## PS 17:0_18:1

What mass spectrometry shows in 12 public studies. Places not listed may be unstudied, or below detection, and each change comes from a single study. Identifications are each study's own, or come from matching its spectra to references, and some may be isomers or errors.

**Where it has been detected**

• brain (Mus musculus) — 2 studies
• basal ganglia (Mus musculus) — 2 studies
• cerebellum (Mus musculus) — 2 studies
• cerebral cortex (Mus musculus) — 2 studies
• hippocampus (Mus musculus) — 2 studies
• hypothalamus (Mus musculus) — 2 studies
• medulla (Mus musculus) — 2 studies
• midbrain (Mus musculus) — 2 studies
• olfactory bulb (Mus musculus) — 2 studies
• pons (Mus musculus) — 2 studies
• thalamus (Mus musculus) — 2 studies
• whole body (Haemonchus contortus) — 1 study
• tongue (Homo sapiens) — 1 study
• A375 cells (Homo sapiens) — 1 study
• U2OS cells (Homo sapiens) — 1 study
• MIA PaCa-2 cells (Homo sapiens) — 1 study
• blood (Homo sapiens) — 1 study
• bone marrow-derived macrophages (Mus musculus) — 1 study
• liver (Mus musculus) — 1 study

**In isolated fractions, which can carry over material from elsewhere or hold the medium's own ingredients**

• frontal cortex, extracellular vesicles (Homo sapiens) — 1 study

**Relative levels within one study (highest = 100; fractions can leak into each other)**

• Mus musculus: medulla 100, pons 95, cerebellum 65, thalamus 62, down to basal ganglia 45

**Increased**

• human A375 melanoma cells | vemurafenib-resistant vs parental | 2.2-fold (n=4)

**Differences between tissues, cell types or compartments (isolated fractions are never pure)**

• Mus musculus | cerebellum vs cerebral cortex, both 16 weeks old | 1.9-fold higher (n=16)